Title: Escherichia coli proteome after four hours of carbon starvation versus exponential growth in LB

Escherichia coli growing exponentially in rich LB medium was compared with cells from parallel cultures that were washed and held for four hours in M9 salts without any carbon source. Sudden carbon starvation halts growth and triggers a general stress and stationary-phase program, largely directed by the sigma factor RpoS, which reshapes metabolism and shuts down costly processes such as ribosome synthesis and motility.

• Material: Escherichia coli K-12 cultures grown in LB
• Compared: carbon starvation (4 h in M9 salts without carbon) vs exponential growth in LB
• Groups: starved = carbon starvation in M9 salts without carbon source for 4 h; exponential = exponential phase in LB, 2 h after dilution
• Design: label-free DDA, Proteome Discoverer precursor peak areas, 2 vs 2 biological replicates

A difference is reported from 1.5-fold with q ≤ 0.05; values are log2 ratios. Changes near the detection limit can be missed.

Of 1765 proteins tested, 52 were higher and 78 lower in “starved” than in “exponential”.

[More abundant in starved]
gene_name	protein_id	name	log2_ratio	same_direction_in	q
livK	P04816	Leucine-specific-binding protein	+7.4	2/2	0.0004
rpoS	P13445	RNA polymerase sigma factor RpoS	+6.0	2/2	0.01
livJ	P0AD96	Leu/Ile/Val-binding protein	+4.9	2/2	0.0005
raiA	P0AD49	Ribosome-associated inhibitor A	+4.7	2/2	0.0007
fadE	Q47146	Acyl-coenzyme A dehydrogenase	+4.3	2/2	0.0004
bolA	P0ABE2	DNA-binding transcriptional regulator BolA	+3.7	2/2	0.03
ydcH	P0ACW6	Uncharacterized protein YdcH	+3.6	2/2	0.001
fadA	P21151	3-ketoacyl-CoA thiolase FadA	+3.6	2/2	0.001
fadB	P21177	Fatty acid oxidation complex subunit alpha	+3.5	2/2	0.0008
fadH	P42593	2,4-dienoyl-CoA reductase [(2E)-enoyl-CoA-producing]	+3.4	2/2	0.005
cspD	P0A968	Cold shock-like protein CspD	+3.1	2/2	0.001
glpC	P0A996	Anaerobic glycerol-3-phosphate dehydrogenase subunit C	+2.9	2/2	0.01
srlE	P56580	PTS system glucitol/sorbitol-specific EIIB component	+2.7	2/2	0.02
trpGD	P00904	Bifunctional protein TrpGD	+2.6	2/2	0.01
cstA	P15078	Peptide transporter CstA	+2.5	2/2	0.006
ynhG	P76193	Probable L,D-transpeptidase YnhG	+2.5	2/2	0.002
fucO	P0A9S1	Lactaldehyde reductase	+2.4	2/2	0.005
fadJ	P77399	Fatty acid oxidation complex subunit alpha	+2.3	2/2	0.007
trpC	P00909	Tryptophan biosynthesis protein TrpCF	+2.3	2/2	0.004
trpE	P00895	Anthranilate synthase component 1	+2.2	2/2	0.005
yhiI	P37626	Uncharacterized protein YhiI	+2.1	2/2	0.005
glgC	P0A6V1	Glucose-1-phosphate adenylyltransferase	+2.0	2/2	0.02
nanE	P0A761	Putative N-acetylmannosamine-6-phosphate 2-epimerase	+1.8	2/2	0.02
fadI	P76503	3-ketoacyl-CoA thiolase FadI	+1.8	2/2	0.01
potF	P31133	Putrescine-binding periplasmic protein PotF	+1.7	2/2	0.03
trpA	P0A877	Tryptophan synthase alpha chain	+1.7	2/2	0.02
ilvB	P08142	Acetolactate synthase isozyme 1 large subunit	+1.7	2/2	0.03
yeaG	P0ACY3	Serine/threonine kinase YeaG	+1.5	2/2	0.003
zapG	P0ADW3	Z-ring associated protein G	+1.5	2/2	0.007
manX	P69797	PTS system mannose-specific EIIAB component	+1.5	2/2	0.006
argT	P09551	Lysine/arginine/ornithine-binding periplasmic protein	+1.5	2/2	0.005
trpB	P0A879	Tryptophan synthase beta chain	+1.4	2/2	0.009
zapB	P0AF36	Cell division protein ZapB	+1.4	2/2	0.03
sra	P68191	Stationary-phase-induced ribosome-associated protein	+1.4	2/2	0.04
udp	P12758	Uridine phosphorylase	+1.4	2/2	0.01
mutL	P23367	DNA mismatch repair protein MutL	+1.3	2/2	0.05
yceH	P29217	UPF0502 protein YceH	+1.3	2/2	0.04
yajO	P77735	1-deoxyxylulose-5-phosphate synthase YajO	+1.3	2/2	0.01
hchA	P31658	Protein/nucleic acid deglycase 1	+1.3	2/2	0.02
uspF	P37903	Universal stress protein F	+1.2	2/2	0.007
ucpA	P37440	Oxidoreductase UcpA	+1.2	2/2	0.02
qmcA	P0AA53	Protein QmcA	+1.2	2/2	0.04
glpB	P13033	Anaerobic glycerol-3-phosphate dehydrogenase subunit B	+1.1	2/2	0.007
clpA	P0ABH9	ATP-dependent Clp protease ATP-binding subunit ClpA	+1.0	2/2	0.01
deoA	P07650	Thymidine phosphorylase	+1.0	2/2	0.03
mglA	P0AAG8	Galactose/methyl galactoside import ATP-binding protein MglA	+1.0	2/2	0.04
gpr	Q46851	L-glyceraldehyde 3-phosphate reductase	+1.0	2/2	0.05
ugpB	P0AG80	sn-glycerol-3-phosphate-binding periplasmic protein UgpB	+0.9	2/2	0.02
cdd	P0ABF6	Cytidine deaminase	+0.9	2/2	0.04
glpA	P0A9C0	Anaerobic glycerol-3-phosphate dehydrogenase subunit A	+0.8	2/2	0.04
yahO	P75694	Uncharacterized protein YahO	+0.8	2/2	0.03
mglB	P0AEE5	D-galactose/methyl-galactoside binding periplasmic protein MglB	+0.7	2/2	0.04

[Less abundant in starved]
gene	accession	name	log2_ratio	same_direction_in	q
nemA	P77258	N-ethylmaleimide reductase	-7.9	2/2	0.0007
ibpB	P0C058	Small heat shock protein IbpB	-6.9	2/2	0.003
rlhA	P76104	23S rRNA 5-hydroxycytidine C2501 synthase	-5.4	2/2	0.006
flgD	P75936	Basal-body rod modification protein FlgD	-5.3	2/2	0.002
plaP	P0AA47	Low-affinity putrescine importer PlaP	-5.0	2/2	0.007
flgK	P33235	Flagellar hook-associated protein 1	-4.3	2/2	0.003
trhO	P24188	tRNA uridine(34) hydroxylase	-4.2	2/2	0.02
pbpG	P0AFI5	D-alanyl-D-alanine endopeptidase	-4.1	2/2	0.009
hha	P0ACE3	Hemolysin expression-modulating protein Hha	-4.0	2/2	0.009
ydfZ	P64463	Putative selenoprotein YdfZ	-3.9	2/2	0.02
rph	P0CG19	Truncated inactive ribonuclease PH	-3.8	2/2	0.001
flgE	P75937	Flagellar hook protein FlgE	-3.8	2/2	0.001
deaD	P0A9P6	ATP-dependent RNA helicase DeaD	-3.8	2/2	0.0004
yebG	P0ACY9	Uncharacterized protein YebG	-3.6	2/2	0.04
insH6	P0CE53	Transposase InsH for insertion sequence element IS5H	-3.6	2/2	0.005
flgF	P75938	Flagellar basal-body rod protein FlgF	-3.6	2/2	0.003
mltA	P0A935	Membrane-bound lytic murein transglycosylase A	-3.3	2/2	0.02
fliC	P04949	Flagellin	-3.3	2/2	0.0004
rnhB	P10442	Ribonuclease HII	-3.3	2/2	0.007
yrfG	P64636	GMP/IMP nucleotidase YrfG	-3.1	2/2	0.01
sdaB	P30744	L-serine dehydratase 2	-2.9	2/2	0.001
prpC	P31660	2-methylcitrate synthase	-2.8	2/2	0.009
iscA	P0AAC8	Iron-binding protein IscA	-2.7	2/2	0.001
rnlA	P52129	mRNA endoribonuclease toxin LS	-2.6	2/2	0.05
yajD	P0AAQ2	Putative HNH nuclease YajD	-2.6	2/2	0.02
entC	P0AEJ2	Isochorismate synthase EntC	-2.5	2/2	0.004
ybjX	P75829	Uncharacterized protein YbjX	-2.4	2/2	0.03
recN	P05824	DNA repair protein RecN	-2.4	2/2	0.01
feoB	P33650	Fe(2+) transporter FeoB	-2.4	2/2	0.004
cspA	P0A9X9	Cold shock protein CspA	-2.3	2/2	0.003
grcA	P68066	Autonomous glycyl radical cofactor	-2.2	2/2	0.004
dusB	P0ABT5	tRNA-dihydrouridine synthase B	-2.1	2/2	0.05
yejG	P0AD21	Uncharacterized protein YejG	-2.1	2/2	0.05
lipA	P60716	Lipoyl synthase	-2.1	2/2	0.01
yjjA	P18390	Uncharacterized protein YjjA	-2.1	2/2	0.02
fis	P0A6R3	DNA-binding protein Fis	-2.0	2/2	0.003
ratA	P0AGL5	Ribosome association toxin RatA	-1.9	2/2	0.01
rlmN	P36979	Dual-specificity RNA methyltransferase RlmN	-1.9	2/2	0.003
cfa	P0A9H7	Cyclopropane-fatty-acyl-phospholipid synthase	-1.8	2/2	0.02
fliL	P0ABX8	Flagellar protein FliL	-1.8	2/2	0.008
mdoB	P39401	Phosphoglycerol transferase I	-1.8	2/2	0.009
rsxC	P77611	Ion-translocating oxidoreductase complex subunit C	-1.8	2/2	0.009
rsxB	P77223	Ion-translocating oxidoreductase complex subunit B	-1.7	2/2	0.05
ribB	P0A7J0	3,4-dihydroxy-2-butanone 4-phosphate synthase	-1.5	2/2	0.02
pncB	P18133	Nicotinate phosphoribosyltransferase	-1.5	2/2	0.02
cspE	P0A972	Cold shock-like protein CspE	-1.4	2/2	0.007
ydhQ	P77552	Protein YdhQ	-1.4	2/2	0.04
rpmB	P0A7M2	Large ribosomal subunit protein bL28	-1.4	2/2	0.05
ftsK	P46889	DNA translocase FtsK	-1.3	2/2	0.02
emtA	P0C960	Endo-type membrane-bound lytic murein transglycosylase A	-1.3	2/2	0.05
ttcA	P76055	tRNA-cytidine(32) 2-sulfurtransferase	-1.3	2/2	0.01
exbD	P0ABV2	Biopolymer transport protein ExbD	-1.2	2/2	0.01
iscU	P0ACD4	Iron-sulfur cluster assembly scaffold protein IscU	-1.2	2/2	0.009
proP	P0C0L7	Proline/betaine transporter	-1.1	2/2	0.02
cheW	P0A964	Chemotaxis protein CheW	-1.0	2/2	0.05
ispG	P62620	4-hydroxy-3-methylbut-2-en-1-yl diphosphate synthase (flavodoxin)	-0.9	2/2	0.02
clpX	P0A6H1	ATP-dependent Clp protease ATP-binding subunit ClpX	-0.9	2/2	0.02
exbB	P0ABU7	Biopolymer transport protein ExbB	-0.9	2/2	0.03
rplU	P0AG48	Large ribosomal subunit protein bL21	-0.9	2/2	0.04
sdaC	P0AAD6	Serine transporter SdaC	-0.9	2/2	0.03
proQ	P45577	RNA chaperone ProQ	-0.8	2/2	0.03
nfuA	P63020	Fe/S biogenesis protein NfuA	-0.8	2/2	0.04
rhlE	P25888	ATP-dependent RNA helicase RhlE	-0.7	2/2	0.05
aceB	P08997	Malate synthase A	-0.7	2/2	0.02
fldA	P61949	Flavodoxin 1	-0.7	2/2	0.05
rpsU	P68679	Small ribosomal subunit protein bS21	-0.7	2/2	0.03
ubiE	P0A887	Ubiquinone/menaquinone biosynthesis C-methyltransferase UbiE	-0.6	2/2	0.05

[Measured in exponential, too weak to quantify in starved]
gene_name	accession	description	replicates_detected
yafK	P0AA99	Putative L,D-transpeptidase YafK	2/2
marA	P0ACH5	Multiple antibiotic resistance protein MarA	2/2
cspB	P36995	Cold shock-like protein CspB	2/2
dinI	P0ABR1	DNA damage-inducible protein I	2/2
yhcN	P64614	Uncharacterized protein YhcN	2/2
mqo	P33940	Malate:quinone oxidoreductase	2/2
rpoH	P0AGB3	RNA polymerase sigma factor RpoH	2/2
ubiC	P26602	Chorismate pyruvate-lyase	2/2
rnk	P0AFW4	Regulator of nucleoside diphosphate kinase	2/2
inaA	P27294	Protein InaA	2/2
cspG	P0A978	Cold shock-like protein CspG	2/2

The stationary-phase sigma factor RpoS and its target BolA rise, as do the carbon-starvation transporter CstA and the ribosome-hibernation factor RaiA, while ribosomal proteins fall overall. Enzymes of fatty acid β-oxidation (FadE, FadA, FadB, FadH, FadJ, FadI) increase, and flagellar components (FlgD, FlgE, FlgF, FlgK, FliC) decrease. The starved cells were also moved from amino-acid-rich LB into plain salts, so changes such as the rise of the branched-chain amino acid binding proteins LivK and LivJ may reflect loss of amino acids as well as loss of carbon.